## Dynein light chain 1, cytoplasmic (Dynll1), Mus musculus (entries 1 to 197 of 394)

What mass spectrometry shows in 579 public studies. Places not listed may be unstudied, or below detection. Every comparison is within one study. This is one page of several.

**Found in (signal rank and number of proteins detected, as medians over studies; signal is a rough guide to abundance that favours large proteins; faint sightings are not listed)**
* pancreatic cancer organoids  no. 87 of 5100 (1 study)
* hippocampal neurons  no. 120 of 8000 (1 study)
* calvarial osteoblasts  no. 150 of 4800 (1 study)
* small cell lung cancer cells  no. 180 of 5700 (1 study)
* cortical GFP-negative cells  no. 190 of 4700 (1 study)
* cortico-hippocampal neurons  no. 220 of 3800 (1 study)
* hematopoietic progenitor cells  no. 310 of 6600 (1 study)
* full-grown oocytes  no. 200 of 2200 (1 study)
* liver sinusoidal endothelial cells  no. 350 of 6500 (1 study)
* ear dermis  no. 200 of 2000 (1 study)
* hippocampal graft (Homo sapiens with Mus musculus)  no. 400 of 7600 (1 study)
* cardiac outflow tract  no. 370 of 6200 (1 study)
* intestinal epithelial cells  no. 420 of 7300 (1 study)
* GT1-7 cells  no. 300 of 3700 (1 study)
* oocytes  no. 270 of 2800 (4 studies, 150 to 730)
* back skin dermis  no. 230 of 1900 (1 study)
* sperm  no. 330 of 3800 (2 studies, 220 to 440)
* cultured hippocampal neurons  no. 360 of 4400 (1 study)
* glomeruli  no. 550 of 9700 (1 study)
* cortex  no. 310 of 2900 (2 studies, 280 to 340)
* aorta  no. 340 of 3200 (4 studies, 250 to 650)
* embryonic cerebral cortex  no. 480 of 6200 (2 studies, 230 to 730)
* spleen T cells  no. 350 of 3300 (1 study)
* neural stem cells  no. 400 of 4000 (3 studies, 280 to 710)
* astrocytes  no. 530 of 6800 (2 studies, 410 to 650)
* 2-cell embryo  no. 310 of 2200 (1 study)
* Paneth cells  no. 440 of 4600 (1 study)
* dorsal root ganglion  no. 590 of 7900 (3 studies, 260 to 970)
* Paneth cells (Mus musculus with Salmonella enterica)  no. 460 of 4600 (1 study)
* hippocampal CA pyramidal cell layer  no. 420 of 3800 (1 study)
* Hoxb8 progenitor cells  no. 480 of 4800 (1 study)
* stomach  no. 630 of 8000 (2 studies, 290 to 970)
* somites  no. 630 of 7500 (1 study)
* saliva  no. 380 of 2700 (1 study)
* bone marrow  no. 550 of 5700 (2 studies, 500 to 610)
* spinal cord  no. 540 of 5300 (2 studies, 210 to 860)
* Neuro-2a cells  no. 540 of 5200 (4 studies, 180 to 3100)
* posterior presomitic mesoderm  no. 650 of 7400 (1 study)
* neuroblastoma tumor  no. 700 of 8200 (2 studies, 500 to 890)
* anterior presomitic mesoderm  no. 670 of 7500 (1 study)
* mIMCD-3 cells  no. 570 of 5100 (2 studies, 400 to 750)
* head  no. 650 of 5800 (1 study)
* hypothalamus  no. 610 of 5000 (6 studies, 140 to 980)
* liver-recruited macrophages  no. 600 of 4600 (1 study)
* kidney medullary cells  no. 580 of 4200 (1 study)
* CD8+ T cells  no. 790 of 6700 (11 studies, middle half 730 to 2000)
* neural progenitor cells  no. 480 of 2400 (3 studies, 390 to 1700)
* cortical neurons  no. 680 of 4800 (8 studies, middle half 330 to 980)
* retinal progenitor cells  no. 680 of 4700 (1 study)
* microglia  no. 740 of 5600 (10 studies, middle half 560 to 1300)
* Hoxb8-derived neutrophils  no. 620 of 3900 (1 study)
* blood progenitor cells  no. 900 of 8300 (1 study)
* C2C12 cells  no. 780 of 6100 (2 studies, 480 to 1100)
* Pfa1 embryonic fibroblasts  no. 440 of 1900 (1 study)
* IMG microglial cells  no. 890 of 7700 (2 studies, 560 to 1200)
* subcutaneous white adipose tissue  no. 850 of 6900 (2 studies, 630 to 1100)
* dentate gyrus granule cell layer  no. 640 of 3700 (1 study)
* ML-1 cells  no. 880 of 7000 (1 study)
* thalamus  no. 760 of 5200 (2 studies, 500 to 1000)
* preosteoclasts  no. 800 of 5600 (1 study)
* cortical neurons (Mus musculus with West Nile virus)  no. 750 of 4800 (1 study)
* blood basophils  no. 650 of 3700 (1 study)
* somatosensory cortex  no. 170 of 250 (1 study)
* brain endothelial cells  no. 720 of 4300 (3 studies, 290 to 1500)
* 1-cell embryo  no. 500 of 2000 (2 studies, 210 to 780)
* small intestine  no. 920 of 6900 (1 study)
* spinal cord macrophages  no. 1000 of 8400 (1 study)
* ovary  no. 940 of 6900 (2 studies, 320 to 1600)
* jejunum  no. 1000 of 7600 (2 studies, 710 to 1300)
* embryonic stem cells  no. 810 of 4900 (22 studies, middle half 610 to 1100)
* KP-1 cells  no. 710 of 3600 (1 study)
* sciatic nerve  no. 790 of 4500 (5 studies, 250 to 1100)
* MutuDC cells  no. 960 of 6400 (1 study)
* 3T3-L1 adipocytes  no. 660 of 3000 (1 study)
* peripheral nerve  no. 660 of 2900 (1 study)
* lens fiber cells  no. 580 of 2300 (1 study)
* primary myoblasts  no. 870 of 5000 (2 studies, 670 to 1100)
* superior mesenteric artery  no. 620 of 2400 (1 study)
* lens  no. 700 of 3100 (2 studies, 690 to 720)
* distal colon  no. 980 of 6000 (1 study)
* pericytes  no. 910 of 5000 (1 study)
* KPK cells  no. 780 of 3700 (1 study)
* bone marrow neutrophils  no. 800 of 3700 (2 studies, 310 to 1300)
* hippocampus  no. 840 of 4100 (34 studies, middle half 400 to 1200)
* embryonic fibroblasts  no. 1000 of 5700 (22 studies, middle half 540 to 1300)
* pancreatic cancer cells  no. 1100 of 7100 (1 study)
* cerebellum  no. 1100 of 6300 (6 studies, 280 to 4900)
* round spermatids  no. 1100 of 6100 (2 studies, 150 to 2000)
* cerebral cortex  no. 910 of 4500 (13 studies, middle half 610 to 1600)
* skin fibroblasts  no. 1000 of 5400 (1 study)
* pluripotent stem cells  no. 1100 of 7000 (1 study)
* ileum  no. 840 of 3800 (2 studies, 630 to 1100)
* bEnd.3 cells  no. 1000 of 5300 (2 studies, 780 to 1200)
* bone marrow-derived macrophages  no. 1000 of 5600 (10 studies, middle half 880 to 1500)
* tear fluid  no. 490 of 1300 (2 studies, 430 to 550)
* frontal cortex  no. 890 of 4200 (3 studies, 370 to 3600)
* epididymal white adipose tissue  no. 970 of 4800 (3 studies, 770 to 1600)
* rod photoreceptors  no. 460 of 1100 (1 study)
* osteoclasts  no. 840 of 3400 (1 study)
* fibroblasts  no. 1200 of 6400 (2 studies, 610 to 1700)
* medial forebrain bundle  no. 560 of 1500 (1 study)
* proximal colon  no. 1100 of 5900 (1 study)
* cortical cultures (Mus musculus with Human alphaherpesvirus 1)  no. 940 of 4100 (1 study)
* activated B cells  no. 1300 of 7800 (2 studies, 1000 to 1600)
* glomerular endothelial cells  no. 940 of 4000 (1 study)
* subcutaneous adipose tissue  no. 1200 of 6200 (2 studies, 1100 to 1300)
* brain  no. 990 of 4400 (31 studies, middle half 560 to 1600)
* testis  no. 1100 of 5900 (7 studies, 110 to 5800)
* C2C12 myoblasts  no. 620 of 1700 (1 study)
* CD4+ T cells  no. 1300 of 7100 (7 studies, 350 to 3400)
* bronchoalveolar lavage fluid  no. 490 of 1100 (1 study)
* Th2 cells  no. 1300 of 7100 (1 study)
* Hepa 1-6 cells  no. 1200 of 6100 (2 studies, 220 to 2200)
* thymus  no. 1400 of 7800 (3 studies, 980 to 1500)
* neocortex  no. 1100 of 5100 (1 study)
* glomerulus  no. 1000 of 4100 (4 studies, 360 to 1700)
* Hoxb8-FL cells  no. 800 of 2600 (1 study)
* BV-2 cells  no. 1000 of 4300 (4 studies, 420 to 1400)
* MII oocytes  no. 970 of 3800 (4 studies, 310 to 1400)
* AML cells  no. 1200 of 5600 (1 study)
* bone marrow-derived macrophages (Mus musculus with Mycobacterium avium)  no. 740 of 2100 (1 study)
* lung tumor  no. 1100 of 5000 (2 studies, 950 to 1300)
* cytotoxic T cells  no. 1300 of 6600 (5 studies, 950 to 2400)
* B16-F10 cells  no. 1400 of 7400 (1 study)
* bone marrow monocytes  no. 1000 of 4100 (1 study)
* MPC3 cells  no. 810 of 2500 (1 study)
* Y1 cells  no. 940 of 3400 (1 study)
* CGR8 cells  no. 1300 of 6000 (1 study)
* thoracic aorta  no. 1400 of 7900 (1 study)
* blood plasma  no. 800 of 2400 (1 study)
* BMA3.1A7 cells  no. 1200 of 5500 (1 study)
* back skin  no. 1000 of 3600 (1 study)
* brown adipose tissue  no. 1300 of 6000 (4 studies, 1200 to 1900)
* quadriceps muscle  no. 1100 of 4200 (2 studies, 590 to 1600)
* RAW264.7 cells  no. 1200 of 5100 (4 studies, 680 to 1600)
* lung neutrophils  no. 1000 of 3800 (1 study)
* embryo  no. 1300 of 5400 (2 studies, 920 to 1600)
* cortical cultures  no. 1100 of 4200 (1 study)
* brainstem  no. 1000 of 3300 (1 study)
* NIH-3T3 cells  no. 1200 of 4600 (8 studies, middle half 850 to 1600)
* bone marrow pro/pre-B cells  no. 1200 of 4200 (1 study)
* cardiomyocytes  no. 1100 of 3900 (2 studies, 900 to 1400)
* gonadal white adipocytes  no. 1600 of 7600 (1 study)
* lung  no. 1300 of 5000 (15 studies, middle half 760 to 1500)
* renal proximal tubule cells  no. 820 of 2000 (1 study)
* visceral adipose tissue  no. 1500 of 6300 (2 studies, 1200 to 1800)
* mast cells  no. 1500 of 6600 (1 study)
* retina  no. 1100 of 3800 (10 studies, middle half 540 to 1500)
* ventral mesencephalon  no. 710 of 1500 (1 study)
* colon (Mus musculus with Citrobacter rodentium)  no. 1300 of 4700 (1 study)
* prostate  no. 1000 of 3100 (2 studies, 640 to 1400)
* T cells  no. 1500 of 6100 (3 studies, 550 to 3100)
* cone photoreceptors  no. 640 of 1100 (1 study)
* gastruloids  no. 1400 of 5000 (1 study)
* Ba/F3 cells  no. 1400 of 5300 (2 studies, 1200 to 1600)
* prefrontal cortex  no. 1400 of 4900 (2 studies, 480 to 2200)
* 4-cell embryo  no. 1200 of 3600 (2 studies, 360 to 2000)
* colon  no. 1200 of 3700 (8 studies, middle half 990 to 1500)
* sublingual gland  no. 1200 of 3900 (1 study)
* urine  no. 890 of 2000 (1 study)
* ventral tegmental area  no. 1100 of 3200 (1 study)
* MEF cells  no. 1400 of 5100 (1 study)
* 8-cell embryo  no. 1300 of 3900 (2 studies, 380 to 2100)
* pancreas  no. 1700 of 7000 (3 studies, 1300 to 1700)
* embryo head  no. 1800 of 7400 (1 study)
* B cells  no. 1700 of 6800 (2 studies, 940 to 2500)
* striatum  no. 1700 of 6500 (5 studies, 900 to 3600)
* corpus callosum  no. 1500 of 5100 (2 studies, 160 to 2900)
* colon epithelial cells  no. 1600 of 5800 (4 studies, 940 to 2700)
* late 2-cell embryo  no. 1600 of 5200 (2 studies, 1400 to 1700)
* tenocytes  no. 1700 of 6200 (1 study)
* C2C12 myotubes  no. 1500 of 4700 (2 studies, 680 to 2300)
* motor cortex  no. 1000 of 2100 (1 study)
* late 1-cell embryo  no. 1600 of 5200 (2 studies, 1200 to 2000)
* nucleus accumbens  no. 910 of 1700 (4 studies, 520 to 1400)
* bone marrow-derived dendritic cells  no. 1200 of 2900 (2 studies, 660 to 1700)
* metaphase II oocytes  no. 900 of 1600 (1 study)
* spleen  no. 1600 of 5400 (11 studies, middle half 890 to 2200)
* circle of Willis  no. 1400 of 4000 (1 study)
* podocytes  no. 1600 of 5500 (2 studies, 1600 to 1700)
* germinal vesicle oocytes  no. 880 of 1600 (1 study)
* alveolar type 2 cells  no. 1400 of 3700 (1 study)
* neural retina  no. 1800 of 6200 (2 studies, 1600 to 2000)
* AML12 cells  no. 1400 of 3700 (1 study)
* mesangial cells  no. 1400 of 3500 (1 study)
* natural killer cells  no. 1600 of 4600 (2 studies, 610 to 2500)
* cardiac endothelial cells  no. 1100 of 2100 (1 study)
* kidney  no. 1700 of 5200 (15 studies, middle half 1200 to 2300)
* skin  no. 1200 of 2600 (4 studies, 300 to 1400)
* spermatocytes  no. 2000 of 7000 (1 study)
* forepaw  no. 1400 of 3500 (1 study)
* right ventricle  no. 1700 of 4900 (3 studies, 1300 to 2400)
* submandibular gland  no. 1500 of 3900 (1 study)
* skeletal muscle  no. 1500 of 3700 (5 studies, 920 to 1700)
* hepatoma cells  no. 2300 of 8600 (1 study)
* kidney cortex  no. 1100 of 1800 (1 study)
* kidney glomerulus  no. 2300 of 8800 (1 study)